== Lysophospholipids and ether-linked phosphatidylcholines in serum of chow-fed C57BL/6 mice ==

Serum came from male C57BL/6 mice kept on standard chow with plain water for 9 months, the control group of a diet and bile-acid study. Lysophosphatidylcholines, lysophosphatidylethanolamines and ether-linked phosphatidylcholines (alkyl, O-, and plasmalogen, P-, forms) were measured by targeted HILIC LC-MS/MS in positive ion mode.

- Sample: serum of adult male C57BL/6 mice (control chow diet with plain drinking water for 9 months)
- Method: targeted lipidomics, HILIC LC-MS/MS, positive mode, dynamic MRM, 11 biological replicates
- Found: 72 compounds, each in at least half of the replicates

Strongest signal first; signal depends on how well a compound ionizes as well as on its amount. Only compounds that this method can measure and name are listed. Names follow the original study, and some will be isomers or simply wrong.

- LPC 16:0
- LPC 18:2
- LPC 18:1
- LPC 18:0
- LPC 22:6
- LPC 20:4
- LPC 20:3
- LPC 16:1
- LPC 22:5
- LPC 20:1
- LPC 20:0
- LPC 20:5
- LPC 20:2
- PC O-40:0
- PC P-36:1
- PC O-32:0
- PC O-36:2
- PC O-34:1
- PC O-38:0
- PC P-40:0 or PC O-40:1
- LPC 22:0
- LPC 24:0
- PC O-40:7 or PC P-40:6
- PC O-34:2
- LPE 22:6
- PC P-34:1
- PC P-38:4 or PC O-38:5
- LPE 16:0
- PC P-38:5
- PC P-36:4 or PC O-36:5
- PC P-40:5 or PC O-40:6
- PC P-38:1
- PC O-38:2
- LPC 22:4
- LPE 18:2
- LPE 20:4
- PC P-36:3
- PC O-36:4
- PC P-38:3 or PC O-38:4
- PC P-36:2
- LPC 22:1
- LPC 24:1
- LPE 18:1
- PC O-36:3
- PC O-40:4 or PC P-40:3
- PC P-38:2
- PC O-38:3
- PC O-40:5 or PC P-40:4
- LPE 18:0
- PC P-40:1
- PC O-40:2
- PC P-38:0
- LPC 26:0
- LPE 22:5
- PC P-32:0
- PC O-40:3
- PC P-40:2
- PC P-36:5
- LPC 22:3
- LPE 20:3
- PC P-34:2
- PC O-34:3
- LPC 14:0
- LPC 22:2
- LPE 20:5
- LPE 16:1
- LPE 20:1
- PC P-34:3
- PC P-38:6
- LPE 22:4
- LPE 20:2
- LPE 20:0

Lysophosphatidylcholines with 16:0, 18:2, 18:1 and 18:0 chains dominate, as expected for serum, where LPC circulates bound to albumin. Some ether-linked PC species could not be told apart between the O- and P- forms and are listed as alternatives.